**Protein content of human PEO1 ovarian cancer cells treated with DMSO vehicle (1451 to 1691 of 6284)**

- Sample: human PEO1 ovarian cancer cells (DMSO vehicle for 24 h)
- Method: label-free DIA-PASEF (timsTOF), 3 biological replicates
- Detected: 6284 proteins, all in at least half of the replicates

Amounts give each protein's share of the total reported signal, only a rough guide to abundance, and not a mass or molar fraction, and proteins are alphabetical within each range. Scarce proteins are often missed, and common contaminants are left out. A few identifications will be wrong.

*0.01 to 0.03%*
AARS1 (Alanine--tRNA ligase, cytoplasmic) [P49588]; AATF (Protein AATF) [Q9NY61]; ABCF1 (ATP-binding cassette sub-family F member 1) [Q8NE71]; ACOX1 (Peroxisomal acyl-coenzyme A oxidase 1) [Q15067]; ACOX3 (Peroxisomal acyl-coenzyme A oxidase 3) [O15254]; AHCTF1 (Protein ELYS) [Q8WYP5]; AKR1B1 (Aldo-keto reductase family 1 member B1) [P15121]; ALDH2 (Aldehyde dehydrogenase, mitochondrial) [P05091]; ALDH5A1 (Succinate-semialdehyde dehydrogenase, mitochondrial) [P51649]; ALDOC (Fructose-bisphosphate aldolase C) [P09972]; ALG2 (Alpha-1,3/1,6-mannosyltransferase ALG2) [Q9H553]; AMFR (E3 ubiquitin-protein ligase AMFR) [Q9UKV5]; ANXA6 (Annexin A6) [P08133]; AP2A1 (AP-2 complex subunit alpha-1) [O95782]; AP2M1 (AP-2 complex subunit mu) [Q96CW1]; APLP2 (Amyloid beta precursor like protein 2) [Q06481]; ARPC2 (Actin-related protein 2/3 complex subunit 2) [O15144]; ARPC3 (Actin-related protein 2/3 complex subunit 3) [O15145]; ARPC4 (Actin-related protein 2/3 complex subunit 4) [P59998]; ATAD2 (ATPase family AAA domain-containing protein 2) [Q6PL18]; ATL2 (Atlastin-2) [Q8NHH9]; ATP6V0A1 (V-type proton ATPase 116 kDa subunit a 1) [Q93050]; ATP6V1B2 (V-type proton ATPase subunit B, brain isoform) [P21281]; B4GALT5 (Beta-1,4-galactosyltransferase 5) [O43286]; BAZ2A (Bromodomain adjacent to zinc finger domain protein 2A) [Q9UIF9]; BCAP29 (B-cell receptor-associated protein 29) [Q9UHQ4]; BOLA2 (BolA-like protein 2) [Q9H3K6]; BRD4 (Bromodomain-containing protein 4) [O60885]; C11orf98 (Uncharacterized protein C11orf98) [E9PRG8].
CACYBP (Calcyclin-binding protein) [Q9HB71]; CAMSAP1 (Calmodulin-regulated spectrin-associated protein 1) [Q5T5Y3]; CANT1 (Soluble calcium-activated nucleotidase 1) [Q8WVQ1]; CAPG (Macrophage-capping protein) [P40121]; CCAR1 (Cell division cycle and apoptosis regulator protein 1) [Q8IX12]; CCDC127 (Coiled-coil domain-containing protein 127) [Q96BQ5]; CCDC51 (Mitochondrial potassium channel) [Q96ER9]; CHST14 (Carbohydrate sulfotransferase 14) [Q8NCH0]; CISD2 (CDGSH iron-sulfur domain-containing protein 2) [Q8N5K1]; CLINT1 (Clathrin interactor 1) [Q14677]; CMC1 (COX assembly mitochondrial protein homolog) [Q7Z7K0]; CNN2 (Calponin-2) [Q99439]; CNN3 (Calponin-3) [Q15417]; COMTD1 (Catechol O-methyltransferase domain-containing protein 1) [Q86VU5]; COX7B (Cytochrome c oxidase subunit 7B, mitochondrial) [P24311]; COX7C (Cytochrome c oxidase subunit 7C, mitochondrial) [P15954]; CPSF3 (Cleavage and polyadenylation specificity factor subunit 3) [Q9UKF6]; CPSF7 (Cleavage and polyadenylation specificity factor subunit 7) [Q8N684]; CREG1 (Protein CREG1) [O75629]; CSNK1A1 (Casein kinase I isoform alpha) [P48729]; CTBP2 (C-terminal-binding protein 2) [P56545]; CTSB (Cathepsin B) [P07858]; DCAF13 (DDB1- and CUL4-associated factor 13) [Q9NV06]; DCTPP1 (dCTP pyrophosphatase 1) [Q9H773]; DDX1 (ATP-dependent RNA helicase DDX1) [Q92499]; DDX10 (Probable ATP-dependent RNA helicase DDX10) [Q13206]; DDX6 (Probable ATP-dependent RNA helicase DDX6) [P26196]; DHRS7 (Dehydrogenase/reductase SDR family member 7) [Q9Y394]; DHRS7B (Dehydrogenase/reductase SDR family member 7B) [Q6IAN0].
DLG1 (Disks large homolog 1) [Q12959]; DNAJB12 (DnaJ homolog subfamily B member 12) [Q9NXW2]; DNAJC7 (DnaJ homolog subfamily C member 7) [Q99615]; DSTN (Destrin) [P60981]; ECD (Protein ecdysoneless homolog) [O95905]; EEF1B2 (Elongation factor 1-beta) [P24534]; EIF1AX (Eukaryotic translation initiation factor 1A, X-chromosomal) [P47813]; EIF2AK2 (Interferon-induced, double-stranded RNA-activated protein kinase) [P19525]; EIF2S2 (Eukaryotic translation initiation factor 2 subunit 2) [P20042]; EIF3F (Eukaryotic translation initiation factor 3 subunit F) [O00303]; EIF3I (Eukaryotic translation initiation factor 3 subunit I) [Q13347]; EMC6 (ER membrane protein complex subunit 6) [Q9BV81]; EMD (Emerin) [P50402]; EPRS1 (Bifunctional glutamate/proline--tRNA ligase) [P07814]; ERLIN1 (Erlin-1) [O75477]; ESF1 (ESF1 homolog) [Q9H501]; EXOG (Nuclease EXOG, mitochondrial) [Q9Y2C4]; EXOSC10 (Exosome complex component 10) [Q01780]; FARSB (Phenylalanine--tRNA ligase beta subunit) [Q9NSD9]; FASTKD3 (FAST kinase domain-containing protein 3, mitochondrial) [Q14CZ7]; FEN1 (Flap endonuclease 1) [P39748]; FHL2 (Four and a half LIM domains protein 2) [Q14192]; FLOT2 (Flotillin-2) [Q14254]; FSCN1 (Fascin) [Q16658]; FUNDC2 (FUN14 domain-containing protein 2) [Q9BWH2]; GADD45GIP1 (Large ribosomal subunit protein mL64) [Q8TAE8]; GALNT7 (N-acetylgalactosaminyltransferase 7) [Q86SF2]; GARS1 (Glycine--tRNA ligase) [P41250]; GBA1 (Lysosomal acid glucosylceramidase) [P04062].
GFM2 (Ribosome-releasing factor 2, mitochondrial) [Q969S9]; GMFB (Glia maturation factor beta) [P60983]; GNA11 (Guanine nucleotide-binding protein subunit alpha-11) [P29992]; GNA13 (Guanine nucleotide-binding protein subunit alpha-13) [Q14344]; GOLGA2 (Golgin subfamily A member 2) [Q08379]; GOT1 (Aspartate aminotransferase, cytoplasmic) [P17174]; GPC1 (Glypican-1) [P35052]; GRAMD2B (GRAM domain-containing protein 2B) [Q96HH9]; GSPT1 (Eukaryotic peptide chain release factor GTP-binding subunit ERF3A) [P15170]; HIGD2A (HIG1 domain family member 2A, mitochondrial) [Q9BW72]; HMGB2 (High mobility group protein B2) [P26583]; HMGN2 (Non-histone chromosomal protein HMG-17) [P05204]; HSPA13 (Heat shock 70 kDa protein 13) [P48723]; HTATIP2 (Protein HTATIP2) [Q9BUP3]; IER3IP1 (Immediate early response 3-interacting protein 1) [Q9Y5U9]; IPO5 (Importin-5) [O00410]; JAGN1 (Protein jagunal homolog 1) [Q8N5M9]; JPT1 (Jupiter microtubule associated homolog 1) [Q9UK76]; KARS1 (Lysine--tRNA ligase) [Q15046]; KIF4A (Chromosome-associated kinesin KIF4A) [O95239]; LACTB2 (Endoribonuclease LACTB2) [Q53H82]; LAMA1 (Laminin subunit alpha-1) [P25391]; LAMB3 (Laminin subunit beta-3) [Q13751]; LMAN2L (VIP36-like protein) [Q9H0V9]; LPL (Lipoprotein lipase) [P06858]; LSG1 (Large subunit GTPase 1 homolog) [Q9H089]; LSM2 (U6 snRNA-associated Sm-like protein LSm2) [Q9Y333]; LYRM7 (Complex III assembly factor LYRM7) [Q5U5X0]; MARS2 (Methionine--tRNA ligase, mitochondrial) [Q96GW9].
MCM2 (DNA replication licensing factor MCM2) [P49736]; MCM3 (DNA replication licensing factor MCM3) [P25205]; MDN1 (Midasin) [Q9NU22]; MFN2 (Mitofusin-2) [O95140]; MIA2 (Melanoma inhibitory activity protein 2) [Q96PC5]; MIPEP (Mitochondrial intermediate peptidase) [Q99797]; MPP7 (MAGUK p55 subfamily member 7) [Q5T2T1]; MPZL1 (Myelin protein zero-like protein 1) [O95297]; MRE11 (Double-strand break repair protein MRE11) [P49959]; MRPL30 (Large ribosomal subunit protein uL30m) [Q8TCC3]; MRPL48 (Large ribosomal subunit protein mL48) [Q96GC5]; MRPS15 (Small ribosomal subunit protein uS15m) [P82914]; MRPS25 (Small ribosomal subunit protein mS25) [P82663]; MRRF (Ribosome-recycling factor, mitochondrial) [Q96E11]; MTA1 (Metastasis-associated protein MTA1) [Q13330]; MTARC1 (Mitochondrial amidoxime-reducing component 1) [Q5VT66]; MUC16 (Mucin-16) [Q8WXI7]; MYO6 (Unconventional myosin-VI) [Q9UM54]; NBAS (NBAS subunit of NRZ tethering complex) [A2RRP1]; NCBP1 (Nuclear cap-binding protein subunit 1) [Q09161]; NDUFS6 (NADH dehydrogenase [ubiquinone] iron-sulfur protein 6, mitochondrial) [O75380]; NECTIN2 (Nectin-2) [Q92692]; NEDD4L (E3 ubiquitin-protein ligase NEDD4-like) [Q96PU5]; NGDN (Neuroguidin) [Q8NEJ9]; NIPSNAP2 (Protein NipSnap homolog 2) [O75323]; NOL7 (U3 small nucleolar RNA-associated protein NOL7) [Q9UMY1]; NOL9 (Polynucleotide 5'-hydroxyl-kinase NOL9) [Q5SY16]; NPC2 (NPC intracellular cholesterol transporter 2) [P61916]; NRAS (GTPase NRas) [P01111].
NUCB2 (Nucleobindin-2) [P80303]; NUP62 (Nuclear pore glycoprotein p62) [P37198]; NXF1 (Nuclear RNA export factor 1) [Q9UBU9]; ODR4 (Protein odr-4 homolog) [Q5SWX8]; PAK2 (Serine/threonine-protein kinase PAK 2) [Q13177]; PARK7 (Parkinson disease protein 7) [Q99497]; PEX11B (Peroxisomal membrane protein 11B) [O96011]; PHF14 (PHD finger protein 14) [O94880]; PIGS (GPI-anchor transamidase component PIGS) [Q96S52]; PKP2 (Plakophilin-2) [Q99959]; PLSCR3 (Phospholipid scramblase 3) [Q9NRY6]; PNP (Purine nucleoside phosphorylase) [P00491]; POLR2B (DNA-directed RNA polymerase II subunit RPB2) [P30876]; POP1 (Ribonucleases P/MRP protein subunit POP1) [Q99575]; PPP1R11 (E3 ubiquitin-protein ligase PPP1R11) [O60927]; PQBP1 (Polyglutamine-binding protein 1) [O60828]; PRPF38A (Pre-mRNA-splicing factor 38A) [Q8NAV1]; PSMB1 (Proteasome subunit beta type-1) [P20618]; PSMC2 (26S proteasome regulatory subunit 7) [P35998]; PSME2 (Proteasome activator complex subunit 2) [Q9UL46]; PTCD2 (Pentatricopeptide repeat-containing protein 2, mitochondrial) [Q8WV60]; PTDSS1 (Phosphatidylserine synthase 1) [P48651]; PTGES2 (Prostaglandin E synthase 2) [Q9H7Z7]; PUM3 (Pumilio homolog 3) [Q15397]; PWP2 (Periodic tryptophan protein 2 homolog) [Q15269]; RAB11FIP5 (Rab11 family-interacting protein 5) [Q9BXF6]; RAB13 (Ras-related protein Rab-13) [P51153]; RAB27A (Ras-related protein Rab-27A) [P51159]; RAB35 (Ras-related protein Rab-35) [Q15286].
RAB3D (Ras-related protein Rab-3D) [O95716]; RAB9A (Ras-related protein Rab-9A) [P51151]; RACGAP1 (Rac GTPase-activating protein 1) [Q9H0H5]; RAD21 (Double-strand-break repair protein rad21 homolog) [O60216]; RAD50 (DNA repair protein RAD50) [Q92878]; RARS1 (Arginine--tRNA ligase, cytoplasmic) [P54136]; RBBP4 (Histone-binding protein RBBP4) [Q09028]; RBM10 (RNA-binding protein 10) [P98175]; RCC2 (Protein RCC2) [Q9P258]; RDX (Radixin) [P35241]; RETSAT (All-trans-retinol 13,14-reductase) [Q6NUM9]; RFX1 (MHC class II regulatory factor RFX1) [P22670]; RHOC (Rho-related GTP-binding protein RhoC) [P08134]; RMDN3 (Regulator of microtubule dynamics protein 3) [Q96TC7]; RPL36 (Large ribosomal subunit protein eL36) [Q9Y3U8]; RPL36AL (Ribosomal protein eL42-like) [Q969Q0]; RRAGC (Ras-related GTP-binding protein C) [Q9HB90]; RSPRY1 (RING finger and SPRY domain-containing protein 1) [Q96DX4]; SCARB2 (Lysosome membrane protein 2) [Q14108]; SCD5 (Stearoyl-CoA desaturase 5) [Q86SK9]; SDC2 (Syndecan-2) [P34741]; SFN (14-3-3 protein sigma) [P31947]; SH3GLB1 (Endophilin-B1) [Q9Y371]; SLC25A19 (Mitochondrial thiamine pyrophosphate carrier) [Q9HC21]; SLC30A1 (Proton-coupled zinc antiporter SLC30A1) [Q9Y6M5]; SMARCA4 (SWI/SNF-related matrix-associated actin-dependent regulator of chromatin subfamily A member 4) [P51532]; SNRNP40 (U5 small nuclear ribonucleoprotein 40 kDa protein) [Q96DI7]; SNRPF (Small nuclear ribonucleoprotein F) [P62306]; SNX3 (Sorting nexin-3) [O60493].
SREK1 (Splicing regulatory glutamine/lysine-rich protein 1) [Q8WXA9]; ST14 (Suppressor of tumorigenicity 14 protein) [Q9Y5Y6]; STX3 (Syntaxin-3) [Q13277]; STXBP2 (Syntaxin-binding protein 2) [Q15833]; STXBP3 (Syntaxin-binding protein 3) [O00186]; TAF15 (TATA-binding protein-associated factor 2N) [Q92804]; TAMM41 (Phosphatidate cytidylyltransferase, mitochondrial) [Q96BW9]; TFB1M (Dimethyladenosine transferase 1, mitochondrial) [Q8WVM0]; THADA (tRNA (32-2'-O)-methyltransferase regulator THADA) [Q6YHU6]; THOC6 (THO complex subunit 6) [Q86W42]; TIMM17A (Mitochondrial import inner membrane translocase subunit Tim17-A) [Q99595]; TLE5 (TLE family member 5) [Q08117]; TMED3 (Transmembrane emp24 domain-containing protein 3) [Q9Y3Q3]; TMEM128 (Transmembrane protein 128) [Q5BJH2]; TMOD3 (Tropomodulin-3) [Q9NYL9]; TRIP11 (Thyroid receptor-interacting protein 11) [Q15643]; TUBA8 (Tubulin alpha-8 chain) [Q9NY65]; TXN (Thioredoxin) [P10599]; TXN2 (Thioredoxin, mitochondrial) [Q99757]; UAP1 (UDP-N-acetylhexosamine pyrophosphorylase) [Q16222]; UBA1 (Ubiquitin-like modifier-activating enzyme 1) [P22314]; UBXN4 (UBX domain-containing protein 4) [Q92575]; UGP2 (UTP--glucose-1-phosphate uridylyltransferase) [Q16851]; UTP20 (Small subunit processome component 20 homolog) [O75691]; UTP6 (U3 small nucleolar RNA-associated protein 6 homolog) [Q9NYH9]; VAMP3 (Vesicle-associated membrane protein 3) [Q15836]; VAT1 (Synaptic vesicle membrane protein VAT-1 homolog) [Q99536]; VPS35 (Vacuolar protein sorting-associated protein 35) [Q96QK1]; VPS4A (Vacuolar protein sorting-associated protein 4A) [Q9UN37].
WDR74 (WD repeat-containing protein 74) [Q6RFH5]; YLPM1 (YLP motif-containing protein 1) [P49750]; YTHDC1 (YTH domain-containing protein 1) [Q96MU7]; ZC3H14 (Zinc finger CCCH domain-containing protein 14) [Q6PJT7]; ZC3HAV1 (Zinc finger CCCH-type antiviral protein 1) [Q7Z2W4]; ZMYND11 (Zinc finger MYND domain-containing protein 11) [Q15326]; ZNF185 (Zinc finger protein 185) [O15231]; ZNF207 (BUB3-interacting and GLEBS motif-containing protein ZNF207) [O43670]; ZNF629 (Zinc finger protein 629) [Q9UEG4].